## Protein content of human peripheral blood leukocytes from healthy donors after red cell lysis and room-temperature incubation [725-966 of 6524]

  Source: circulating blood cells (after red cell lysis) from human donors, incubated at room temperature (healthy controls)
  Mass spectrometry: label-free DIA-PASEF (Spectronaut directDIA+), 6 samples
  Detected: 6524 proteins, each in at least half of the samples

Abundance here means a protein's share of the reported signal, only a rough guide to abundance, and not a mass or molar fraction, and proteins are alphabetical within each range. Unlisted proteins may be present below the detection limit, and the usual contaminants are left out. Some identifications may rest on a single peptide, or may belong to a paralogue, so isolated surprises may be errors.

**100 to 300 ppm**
  ABHD14B, Putative protein-lysine deacylase ABHD14B
  ADAM10, Disintegrin and metalloproteinase domain-containing protein 10
  ADD1, Alpha-adducin
  ADD3, Gamma-adducin
  ADISSP, Adipose-secreted signaling protein
  ADSL, Adenylosuccinate lyase
  AGL, Glycogen debranching enzyme
  AHSA1, Activator of 90 kDa heat shock protein ATPase homolog 1
  AIF1, Allograft inflammatory factor 1
  AK3, GTP:AMP phosphotransferase AK3, mitochondrial
  AKR1B1, Aldo-keto reductase family 1 member B1
  ALAD, Delta-aminolevulinic acid dehydratase
  ALDH16A1, Aldehyde dehydrogenase family 16 member A1
  ALDOC, Fructose-bisphosphate aldolase C
  AMPD2, AMP deaminase 2
  ANPEP, Aminopeptidase N
  ANXA7, Annexin A7
  AP1G1, AP-1 complex subunit gamma-1
  AP1M1, AP-1 complex subunit mu-1
  APEH, Acylamino-acid-releasing enzyme
  APOBR, Apolipoprotein B receptor
  ARF4, ADP-ribosylation factor 4
  ARF5, ADP-ribosylation factor 5
  ARL8B, ADP-ribosylation factor-like protein 8B
  ATG3, Ubiquitin-like-conjugating enzyme ATG3
  ATIC, Bifunctional purine biosynthesis protein ATIC
  ATL3, Atlastin-3
  ATP6V0D1, V-type proton ATPase subunit d 1
  ATP6V1B1, V-type proton ATPase subunit B, kidney isoform
  ATP6V1G1, V-type proton ATPase subunit G 1
  BAX, Apoptosis regulator BAX
  BLM, RecQ-like DNA helicase BLM
  BLMH, Bleomycin hydrolase
  BLVRB, Flavin reductase (NADPH)
  BSG, Basigin
  BUB3, Mitotic checkpoint protein BUB3
  C1orf198, Uncharacterized protein C1orf198
  CASP1, Caspase-1
  CBR1, Carbonyl reductase [NADPH] 1
  CBX3, Chromobox protein homolog 3
  CCL5, C-C motif chemokine 5
  CD9, CD9 antigen
  CLTB, Clathrin light chain B
  COPA, Coatomer subunit alpha
  COPB1, Coatomer subunit beta
  COPG1, Coatomer subunit gamma-1
  CR1, Complement receptor type 1
  CRLF3, Cytokine receptor-like factor 3
  CSE1L, Exportin-2
  CTBS, Di-N-acetylchitobiase
  CTSA, Lysosomal protective protein
  DARS1, Aspartate--tRNA ligase, cytoplasmic
  DDX1, ATP-dependent RNA helicase DDX1
  DDX17, Probable ATP-dependent RNA helicase DDX17
  DDX6, Probable ATP-dependent RNA helicase DDX6
  DEFA4, Defensin alpha 4
  DHRS7, Dehydrogenase/reductase SDR family member 7
  DHX15, ATP-dependent RNA helicase DHX15
  DLST, Dihydrolipoyllysine-residue succinyltransferase component of 2-oxoglutarate dehydrogenase complex, mitochondrial
  DMTN, Dematin
  DNAJC8, DnaJ homolog subfamily C member 8
  DNM1L, Dynamin-1-like protein
  DOK3, Docking protein 3
  DPP3, Dipeptidyl peptidase 3
  DPY30, Protein dpy-30 homolog
  DSTN, Destrin
  DYNC1H1, Cytoplasmic dynein 1 heavy chain 1
  DYNLL1, Dynein light chain 1, cytoplasmic
  EDF1, Endothelial differentiation-related factor 1
  EIF3CL/EIF3C, Eukaryotic translation initiation factor 3 subunit C-like protein
  EIF3L, Eukaryotic translation initiation factor 3 subunit L
  EIF4A3, Eukaryotic initiation factor 4A-III
  ELAVL1, ELAV-like protein 1
  EML2, Echinoderm microtubule-associated protein-like 2
  EPHX1, Epoxide hydrolase 1
  ESYT1, Extended synaptotagmin-1
  ETFA, Electron transfer flavoprotein subunit alpha, mitochondrial
  F11R, Junctional adhesion molecule A
  FAH, Fumarylacetoacetase
  FAM107B, Protein FAM107B
  FCGR3B, Low affinity immunoglobulin gamma Fc region receptor III-B
  FKBP3, Peptidyl-prolyl cis-trans isomerase FKBP3
  FYB1, FYN-binding protein 1
  GFUS, GDP-L-fucose synthase
  GNAS, GNAS complex locus
  GOT1, Aspartate aminotransferase, cytoplasmic
  GPD2, Glycerol-3-phosphate dehydrogenase, mitochondrial
  GPRIN3, G protein-regulated inducer of neurite outgrowth 3
  GPX4, Phospholipid hydroperoxide glutathione peroxidase GPX4
  GRHPR, Glyoxylate reductase/hydroxypyruvate reductase
  GSS, Glutathione synthetase
  GSTK1, Glutathione S-transferase kappa 1
  HAGH, Hydroxyacylglutathione hydrolase, mitochondrial
  HARS1, Histidine--tRNA ligase, cytoplasmic
  HBS1L, HBS1-like protein
  HEBP1, Heme-binding protein 1
  HNRNPD, Heterogeneous nuclear ribonucleoprotein D0
  HSPA4, Heat shock 70 kDa protein 4
  HSPD1, 60 kDa heat shock protein, mitochondrial
  IGF2R, Cation-independent mannose-6-phosphate receptor
  IGKC, Immunoglobulin kappa constant
  INPP5D, Phosphatidylinositol 3,4,5-trisphosphate 5-phosphatase 1
  IPO5, Importin-5
  ITGAL, Integrin alpha-L
  ITGB1, Integrin beta-1
  KCNAB2, Voltage-gated potassium channel subunit beta-2
  KHDRBS1, KH domain-containing, RNA-binding, signal transduction-associated protein 1
  KIF5B, Kinesin-1 heavy chain
  LAMTOR1, Ragulator complex protein LAMTOR1
  LBR, Delta(14)-sterol reductase LBR
  LCP2, Lymphocyte cytosolic protein 2
  LGALS1, Galectin-1
  LRG1, Leucine-rich alpha-2-glycoprotein
  LRRC57, Leucine-rich repeat-containing protein 57
  LSM2, U6 snRNA-associated Sm-like protein LSm2
  LSM8, U6 snRNA-associated Sm-like protein LSm8
  MAGOHB, Protein mago nashi homolog 2
  MANF, Mesencephalic astrocyte-derived neurotrophic factor
  MAP2K1, Dual specificity mitogen-activated protein kinase kinase 1
  MAPRE2, Microtubule-associated protein RP/EB family member 2
  MAT2A, S-adenosylmethionine synthase isoform type-2
  MCTS1, Malignant T-cell-amplified sequence 1
  MICAL1, [F-actin]-monooxygenase MICAL1
  MOB1B/MOB1A, MOB kinase activator 1B
  MPIG6B, Megakaryocyte and platelet inhibitory receptor G6b
  MT-CO2, Cytochrome c oxidase subunit 2
  MTPN, Myotrophin
  NADK, NAD kinase
  NANS, N-acetylneuraminate-9-phosphate synthase
  NAPRT, Nicotinate phosphoribosyltransferase
  NDUFA4, Cytochrome c oxidase subunit NDUFA4
  NIBAN1, Protein Niban 1
  NLRC4, NLR family CARD domain-containing protein 4
  NONO, Non-POU domain-containing octamer-binding protein
  NT5C2, Cytosolic purine 5'-nucleotidase
  OSGEP, tRNA N6-adenosine threonylcarbamoyltransferase
  OXSR1, Serine/threonine-protein kinase OSR1
  PACSIN2, Protein kinase C and casein kinase substrate in neurons protein 2
  PAFAH1B1, Platelet-activating factor acetylhydrolase IB subunit beta
  PAFAH1B3, Platelet-activating factor acetylhydrolase IB subunit alpha1
  PAICS, Bifunctional phosphoribosylaminoimidazole carboxylase/phosphoribosylaminoimidazole succinocarboxamide synthetase
  PARP1, Poly [ADP-ribose] polymerase 1
  PCMT1, Protein-L-isoaspartate(D-aspartate) O-methyltransferase
  PFKL, ATP-dependent 6-phosphofructokinase, liver type
  PIP4P2, Type 2 phosphatidylinositol 4,5-bisphosphate 4-phosphatase
  PLCG2, 1-phosphatidylinositol 4,5-bisphosphate phosphodiesterase gamma-2
  PLEKHO2, Pleckstrin homology domain-containing family O member 2
  PPM1A, Protein phosphatase 1A
  PPP1R7, Protein phosphatase 1 regulatory subunit 7
  PRCP, Lysosomal Pro-X carboxypeptidase
  PRG3, Proteoglycan 3
  PRKACB, cAMP-dependent protein kinase catalytic subunit beta
  PRKDC, DNA-dependent protein kinase catalytic subunit
  PRPF19, Pre-mRNA-processing factor 19
  PRPS1, Ribose-phosphate pyrophosphokinase 1
  PSMB10, Proteasome subunit beta type-10
  PSMB6, Proteasome subunit beta type-6
  PSMB8, Proteasome subunit beta type-8
  PSMB9, Proteasome subunit beta type-9
  PSMC2, 26S proteasome regulatory subunit 7
  PSMD13, 26S proteasome non-ATPase regulatory subunit 13
  PSMD4, 26S proteasome non-ATPase regulatory subunit 4
  PSMD7, 26S proteasome non-ATPase regulatory subunit 7
  PSMD9, 26S proteasome non-ATPase regulatory subunit 9
  PSTPIP1, Proline-serine-threonine phosphatase-interacting protein 1
  RAB11FIP1, Rab11 family-interacting protein 1
  RAB14, Ras-related protein Rab-14
  RAB5B, Ras-related protein Rab-5B
  RAD23A, UV excision repair protein RAD23 homolog A
  RAP1A, Ras-related protein Rap-1A
  RBM12, RNA-binding protein 12
  RBP7, Retinoid-binding protein 7
  RECQL, ATP-dependent DNA helicase Q1
  REEP5, Receptor expression-enhancing protein 5
  RNASET2, Ribonuclease T2
  RNF103-CHMP3, RNF103-CHMP3 readthrough
  ROCK1, Rho-associated protein kinase 1
  RPA1, Replication protein A 70 kDa DNA-binding subunit
  RPL11, Large ribosomal subunit protein uL5
  RPL12, Large ribosomal subunit protein uL11
  RPL13, Large ribosomal subunit protein eL13
  RPL29, Large ribosomal subunit protein eL29
  RPL3, Large ribosomal subunit protein uL3
  RPS13, Small ribosomal subunit protein uS15
  RPS23, Small ribosomal subunit protein uS12
  RPS7, Small ribosomal subunit protein eS7
  RPS8, Small ribosomal subunit protein eS8
  RUVBL2, RuvB-like 2
  SACM1L, Phosphatidylinositol-3-phosphatase SAC1
  SASH3, SAM and SH3 domain-containing protein 3
  SDHA, Succinate dehydrogenase [ubiquinone] flavoprotein subunit, mitochondrial
  SDHB, Succinate dehydrogenase [ubiquinone] iron-sulfur subunit, mitochondrial
  SEC13, Protein SEC13 homolog
  SEC31A, Protein transport protein Sec31A
  SELP, P-selectin
  SEPTIN5, Septin
  SF3B1, Splicing factor 3B subunit 1
  SF3B2, Splicing factor 3B subunit 2
  SF3B3, Splicing factor 3B subunit 3
  SGK3, Serine/threonine-protein kinase Sgk3
  SIRPB1, Signal-regulatory protein beta-1 isoform 3
  SLC25A24, Mitochondrial adenyl nucleotide antiporter SLC25A24
  SLC25A3, Solute carrier family 25 member 3
  SMAP2, Stromal membrane-associated protein 2
  SMC1A, Structural maintenance of chromosomes protein 1A
  SMS, Spermine synthase
  SNAP23, Synaptosomal-associated protein 23
  SNRPE, Small nuclear ribonucleoprotein E
  SNU13, NHP2-like protein 1
  SNX1, Sorting nexin-1
  SNX27, Sorting nexin-27
  SPARC, SPARC
  SRGN, Serglycin
  SRP9, Signal recognition particle 9 kDa protein
  SRSF4, Serine/arginine-rich splicing factor 4
  STAT3, Signal transducer and activator of transcription 3
  STIM1, Stromal interaction molecule 1
  STK24, non-specific serine/threonine protein kinase
  STK26, Serine/threonine-protein kinase 26
  STX3, Syntaxin-3
  SYNCRIP, Heterogeneous nuclear ribonucleoprotein Q
  SYPL1, Synaptophysin like 1
  TBCB, Tubulin-folding cofactor B
  TBXAS1, Thromboxane-A synthase
  TES, Testin
  TMEM109, Voltage-gated monoatomic cation channel TMEM109
  TUBB1, Tubulin beta-1 chain
  TXNDC5, Thioredoxin domain-containing protein 5
  TXNRD1, Thioredoxin reductase 1, cytoplasmic
  UBP1, Upstream-binding protein 1
  UFC1, Ubiquitin-fold modifier-conjugating enzyme 1
  UGGT1, UDP-glucose:glycoprotein glucosyltransferase 1
  UGT2B4, UDP-glucuronosyltransferase 2B4
  UQCRC1, Cytochrome b-c1 complex subunit 1, mitochondrial
  UQCRFS1, Cytochrome b-c1 complex subunit Rieske, mitochondrial
  USP5, Ubiquitin carboxyl-terminal hydrolase 5
  VARS1, Valine--tRNA ligase
  VAV1, Proto-oncogene vav
  VPS26A, Vacuolar protein sorting-associated protein 26A
  WASF2, Actin-binding protein WASF2
  XPNPEP1, Xaa-Pro aminopeptidase 1
  YARS1, Tyrosine--tRNA ligase, cytoplasmic